**BT_4403 – Putative anti-sigma factor in Bacteroides thetaiotaomicron**

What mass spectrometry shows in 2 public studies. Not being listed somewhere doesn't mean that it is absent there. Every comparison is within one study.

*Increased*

Bacteroides thetaiotaomicron VPI-5482 cultures in minimal medium | egg-white protein vs glucose as sole carbon source | 3.5x (n=3)
Bacteroides thetaiotaomicron VPI-5482 cultures in minimal medium | mucin vs glucose as sole carbon source | 3.5x (n=3)
Bacteroides thetaiotaomicron VPI-5482 cultures in minimal medium | soy protein vs glucose as sole carbon source | 3.5x (n=3)

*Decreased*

whole cells of Bacteroides thetaiotaomicron VPI-5482 | BT1221 (G6PDH) deletion vs wild type | 1.9x (n=6)